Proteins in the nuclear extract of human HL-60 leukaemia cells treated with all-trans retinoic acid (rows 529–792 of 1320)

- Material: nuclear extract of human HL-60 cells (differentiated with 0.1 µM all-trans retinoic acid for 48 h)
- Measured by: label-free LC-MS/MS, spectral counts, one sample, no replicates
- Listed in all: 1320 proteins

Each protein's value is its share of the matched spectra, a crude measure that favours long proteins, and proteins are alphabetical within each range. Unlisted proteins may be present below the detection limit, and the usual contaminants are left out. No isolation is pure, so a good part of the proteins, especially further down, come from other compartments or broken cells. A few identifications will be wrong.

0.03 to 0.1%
Protein AATF (AATF); ATP-binding cassette sub-family F member 1 (ABCF1); Activity-dependent neuroprotector homeobox protein (ADNP); Protein ELYS (AHCTF1); Fructose-bisphosphate aldolase C (ALDOC); Acidic leucine-rich nuclear phosphoprotein 32 family member A (ANP32A); Annexin A1 (ANXA1); DNA repair nuclease/redox regulator APEX1 (APEX1); ADP-ribosylation factor-like protein 6-interacting protein 4 (ARL6IP4); Beta-arrestin-2 (ARRB2); Bifunctional purine biosynthesis protein ATIC (ATIC); Ataxin-2-like protein (ATXN2L).
Bromodomain adjacent to zinc finger domain protein 1A (BAZ1A); Ribosome biogenesis protein BRX1 homolog (BRIX1); Transcription factor BTF3 (BTF3); Protein BUD31 homolog (BUD31); Complement component 1 Q subcomponent-binding protein, mitochondrial (C1QBP); Calcyclin-binding protein (CACYBP); Multifunctional protein CAD (CAD); Calnexin (CANX); Adenylyl cyclase-associated protein 1 (CAP1); F-actin-capping protein subunit beta (CAPZB); Coiled-coil domain-containing protein 137 (CCDC137); T-complex protein 1 subunit delta (CCT4).
T-complex protein 1 subunit zeta (CCT6A); Pre-mRNA-processing factor 17 (CDC40); Cyclin-dependent kinase 12 (CDK12); CDKN2A-interacting protein (CDKN2AIP); CUGBP Elav-like family member 2 (CELF2); Cold-inducible RNA-binding protein (CIRBP); Coatomer subunit alpha (COPA); Cleavage and polyadenylation specificity factor subunit 3 (CPSF3); Casein kinase II subunit alpha' (CSNK2A2); Cysteine and glycine-rich protein 1 (CSRP1); Cleavage stimulation factor subunit 1 (CSTF1); Cleavage stimulation factor subunit 2 (CSTF2).
Cleavage stimulation factor subunit 3 (CSTF3); Transcriptional repressor CTCF (CTCF); Protein CUSTOS (CUSTOS); Pre-mRNA-splicing factor CWC22 homolog (CWC22); Interleukin-8 (CXCL8); Aspartate--tRNA ligase, cytoplasmic (DARS1); Drebrin-like protein (DBNL); Dolichyl-diphosphooligosaccharide--protein glycosyltransferase 48 kDa subunit (DDOST); ATP-dependent RNA helicase DDX39A (DDX39A); Probable ATP-dependent RNA helicase DDX41 (DDX41); Probable ATP-dependent RNA helicase DDX47 (DDX47); ATP-dependent RNA helicase DDX50 (DDX50).
ATP-dependent RNA helicase DDX54 (DDX54); Probable ATP-dependent RNA helicase DDX6 (DDX6); Protein DEK (DEK); ATP-dependent RNA helicase DHX30 (DHX30); ATP-dependent DNA/RNA helicase DHX36 (DHX36); Death-inducer obliterator 1 (DIDO1); DnaJ homolog subfamily B member 11 (DNAJB11); Dedicator of cytokinesis protein 2 (DOCK2); Elongation factor 1-delta (EEF1D); Eukaryotic translation initiation factor 1A, X-chromosomal (EIF1AX); Eukaryotic translation initiation factor 2A (EIF2A); Eukaryotic translation initiation factor 4H (EIF4H).
Eukaryotic translation initiation factor 5 (EIF5); Eukaryotic translation initiation factor 5B (EIF5B); Eukaryotic translation initiation factor 6 (EIF6); Ribosomal RNA small subunit methyltransferase NEP1 (EMG1); Enhancer of rudimentary homolog (ERH); Endoplasmic reticulum resident protein 29 (ERP29); ESF1 homolog (ESF1); RNA-binding protein EWS (EWSR1); Exosome complex component 10 (EXOSC10); Exosome complex component RRP46 (EXOSC5); Histone-lysine N-methyltransferase EZH2 (EZH2); Constitutive coactivator of PPAR-gamma-like protein 1 (FAM120A).
Phenylalanine--tRNA ligase alpha subunit (FARSA); Phenylalanine--tRNA ligase beta subunit (FARSB); Peptidyl-prolyl cis-trans isomerase FKBP3 (FKBP3); H/ACA ribonucleoprotein complex subunit 1 (GAR1); Transcriptional repressor p66-alpha (GATAD2A); GMP synthase [glutamine-hydrolyzing] (GMPS); Guanine nucleotide-binding protein G(I)/G(S)/G(T) subunit beta-1 (GNB1); Nucleolar GTP-binding protein 2 (GNL2); G patch domain-containing protein 8 (GPATCH8); Growth factor receptor-bound protein 2 (GRB2); General transcription factor II-I (GTF2I); General transcription factor 3C polypeptide 1 (GTF3C1).
Histone H1.3 (H1-3); Histone H2A.Z (H2AZ1); Hepatoma-derived growth factor (HDGF); HEAT repeat-containing protein 1 (HEATR1); Hexokinase-1 (HK1); High mobility group protein B2 (HMGB2); Endoplasmin (HSP90B1); Heat shock 70 kDa protein 4 (HSPA4); 10 kDa heat shock protein, mitochondrial (HSPE1); Insulin-like growth factor 2 mRNA-binding protein 2 (IGF2BP2); U3 small nucleolar ribonucleoprotein protein IMP3 (IMP3); Inosine-5'-monophosphate dehydrogenase 2 (IMPDH2).
Integrator complex subunit 3 (INTS3); Lysine-specific histone demethylase 1A (KDM1A); Kinesin-like protein KIF2C (KIF2C); Lysine-rich nucleolar protein 1 (KNOP1); Importin subunit alpha-1 (KPNA2); La-related protein 7 (LARP7); Ribosomal biogenesis protein LAS1L (LAS1L); LIM domain-containing protein 2 (LIMD2); U6 snRNA-associated Sm-like protein LSm4 (LSM4); Putative RNA-binding protein Luc7-like 2 (LUC7L2); Luc7-like protein 3 (LUC7L3); Microtubule-actin cross-linking factor 1, isoforms 1/2/3/4/5 (MACF1).
Melanoma-associated antigen B2 (MAGEB2); Protein mago nashi homolog (MAGOH); Protein MAK16 homolog (MAK16); Microtubule-associated protein RP/EB family member 1 (MAPRE1); Methionine aminopeptidase 1 (METAP1); Microfibrillar-associated protein 1 (MFAP1); Double-strand break repair protein MRE11 (MRE11); mRNA turnover protein 4 homolog (MRTO4); Protein LYRIC (MTDH); Myb-binding protein 1A (MYBBP1A); Myosin regulatory light chain 12B (MYL12B); Myosin light polypeptide 6 (MYL6).
Nascent polypeptide-associated complex subunit alpha, muscle-specific form (NACA); Nucleosome assembly protein 1-like 4 (NAP1L4); Nuclear cap-binding protein subunit 1 (NCBP1); Nuclear receptor coactivator 5 (NCOA5); NADH dehydrogenase [ubiquinone] flavoprotein 1, mitochondrial (NDUFV1); H/ACA ribonucleoprotein complex subunit 2 (NHP2); 60S ribosome subunit biogenesis protein NIP7 homolog (NIP7); Nipped-B-like protein (NIPBL); Nucleoside diphosphate kinase A (NME1); Nucleolar complex protein 2 homolog (NOC2L); Nucleolar complex protein 3 homolog (NOC3L); Nucleolar complex protein 4 homolog (NOC4L).
Nucleolar protein 10 (NOL10); H/ACA ribonucleoprotein complex subunit 3 (NOP10); Nucleolar protein 14 (NOP14); Nucleolar protein 16 (NOP16); Nuclear pore complex protein Nup160 (NUP160); Nucleoporin Nup37 (NUP37); Nucleoporin Nup43 (NUP43); Nuclear pore complex protein Nup50 (NUP50); Nucleoporin p58/p45 (NUP58); Nuclear pore complex protein Nup88 (NUP88); Nuclear RNA export factor 1 (NXF1); UDP-N-acetylglucosamine--peptide N-acetylglucosaminyltransferase 110 kDa subunit (OGT).
Obg-like ATPase 1 (OLA1); Protein-arginine deiminase type-4 (PADI4); p21-activated protein kinase-interacting protein 1 (PAK1IP1); Poly(A)-specific ribonuclease PARN (PARN); Poly(rC)-binding protein 2 (PCBP2); Protein disulfide-isomerase A6 (PDIA6); Sister chromatid cohesion protein PDS5 homolog A (PDS5A); Proline-, glutamic acid- and leucine-rich protein 1 (PELP1); Pescadillo homolog (PES1); Phosphoglycerate mutase 1 (PGAM1); Serine/threonine-protein phosphatase PGAM5, mitochondrial (PGAM5); 6-phosphogluconate dehydrogenase, decarboxylating (PGD).
Bifunctional polynucleotide phosphatase/kinase (PNKP); Pinin (PNN); DNA-directed RNA polymerase II subunit RPB3 (POLR2C); Suppressor of SWI4 1 homolog (PPAN); Peptidyl-prolyl cis-trans isomerase-like 4 (PPIL4); Phostensin (PPP1R18); Serine/threonine-protein phosphatase 2A 65 kDa regulatory subunit A alpha isoform (PPP2R1A); Peroxiredoxin-5, mitochondrial (PRDX5); cAMP-dependent protein kinase type II-alpha regulatory subunit (PRKAR2A); Pre-mRNA-splicing factor 38A (PRPF38A); Proteasome subunit alpha type-6 (PSMA6); Periodic tryptophan protein 1 homolog (PWP1).
Pyrroline-5-carboxylate reductase 2 (PYCR2); Ras-related protein Rap-1b (RAP1B); E3 ubiquitin-protein ligase RBBP6 (RBBP6); Pre-mRNA-splicing factor RBM22 (RBM22); RNA-binding protein 26 (RBM26); RNA-binding protein 3 (RBM3); RNA-binding protein 34 (RBM34); REST corepressor 1 (RCOR1); RNA exonuclease 4 (REXO4); Replication factor C subunit 1 (RFC1); Replication factor C subunit 4 (RFC4); Replication protein A 70 kDa DNA-binding subunit (RPA1).
Ribosome production factor 2 homolog (RPF2); Large ribosomal subunit protein eL13 (RPL13); Large ribosomal subunit protein uL13 (RPL13A); Large ribosomal subunit protein eL14 (RPL14); Large ribosomal subunit protein eL15 (RPL15); Large ribosomal subunit protein eL18 (RPL18); Large ribosomal subunit protein eL19 (RPL19); Large ribosomal subunit protein eL32 (RPL32); Large ribosomal subunit protein uL29 (RPL35); Large ribosomal subunit protein eL43 (RPL37A); Large ribosomal subunit protein eL38 (RPL38); Large ribosomal subunit protein P1 (RPLP1).
Small ribosomal subunit protein uS11 (RPS14); Small ribosomal subunit protein eS24 (RPS24); Small ribosomal subunit protein eS25 (RPS25); Small ribosomal subunit protein eS27 (RPS27); Small ribosomal subunit protein eS7 (RPS7); Ribosome-binding protein 1 (RRBP1); U3 small nucleolar RNA-interacting protein 2 (RRP9); Protein S100-A9 (S100A9); Histone deacetylase complex subunit SAP18 (SAP18); SAP domain-containing ribonucleoprotein (SARNP); SR-related and CTD-associated factor 4 (SCAF4); Nucleoporin SEH1 (SEH1L).
Splicing factor 3B subunit 5 (SF3B5); Serine hydroxymethyltransferase, mitochondrial (SHMT2); Superkiller complex protein 8 (SKIC8); Electrogenic aspartate/glutamate antiporter SLC25A12, mitochondrial (SLC25A12); SRA stem-loop-interacting RNA-binding protein, mitochondrial (SLIRP); SAFB-like transcription modulator (SLTM); SWI/SNF-related matrix-associated actin-dependent regulator of chromatin subfamily D member 2 (SMARCD2); SWI/SNF-related matrix-associated actin-dependent regulator of chromatin subfamily E member 1 (SMARCE1); U2 small nuclear ribonucleoprotein B'' (SNRPB2); U1 small nuclear ribonucleoprotein C (SNRPC); Splicing regulatory glutamine/lysine-rich protein 1 (SREK1); Signal recognition particle subunit SRP68 (SRP68).
Serine/arginine-rich splicing factor 10 (SRSF10); Serine/arginine-rich splicing factor 2 (SRSF2); Serine/arginine-rich splicing factor 3 (SRSF3); Hsc70-interacting protein (ST13); Spermatid perinuclear RNA-binding protein (STRBP); SURP and G-patch domain-containing protein 2 (SUGP2); Transcription elongation factor SPT4 (SUPT4H1); TATA-binding protein-associated factor 2N (TAF15); Transducin beta-like protein 3 (TBL3); THO complex subunit 1 (THOC1); THO complex subunit 6 (THOC6); Thymosin beta-4 (TMSB4X).
Target of EGR1 protein 1 (TOE1); Mitochondrial import receptor subunit TOM22 homolog (TOMM22); Mitochondrial import receptor subunit TOM40 homolog (TOMM40); Torsin-1A-interacting protein 1 (TOR1AIP1); Tropomyosin alpha-3 chain (TPM3); Tubulin alpha-4A chain (TUBA4A); Tubulin gamma-1 chain (TUBG1); Nucleolar transcription factor 1 (UBTF); Cytochrome b-c1 complex subunit 7 (UQCRB); Ubiquitin carboxyl-terminal hydrolase 7 (USP7); Probable U3 small nucleolar RNA-associated protein 11 (UTP11); U3 small nucleolar RNA-associated protein 15 homolog (UTP15).
U3 small nucleolar RNA-associated protein 6 homolog (UTP6); Vesicle-associated membrane protein-associated protein A (VAPA); Vinculin (VCL); Serine/threonine-protein kinase VRK1 (VRK1); Tryptophan--tRNA ligase, cytoplasmic (WARS1); WW domain-binding protein 11 (WBP11); WD repeat-containing protein 3 (WDR3); pre-mRNA 3' end processing protein WDR33 (WDR33); WD repeat-containing protein 5 (WDR5); WD repeat-containing protein 55 (WDR55); WD repeat-containing protein 74 (WDR74); WD repeat-containing protein 75 (WDR75).
Pre-mRNA-splicing regulator WTAP (WTAP); DNA repair protein XRCC1 (XRCC1); YLP motif-containing protein 1 (YLPM1); 14-3-3 protein beta/alpha (YWHAB); 14-3-3 protein epsilon (YWHAE); Zinc finger CCCH domain-containing protein 14 (ZC3H14); Zinc finger CCCH domain-containing protein 15 (ZC3H15); Zinc finger CCCH-type antiviral protein 1 (ZC3HAV1); Zinc finger C3HC-type protein 1 (ZC3HC1); BUB3-interacting and GLEBS motif-containing protein ZNF207 (ZNF207); Zinc finger protein 512 (ZNF512); Zinc finger protein 638 (ZNF638).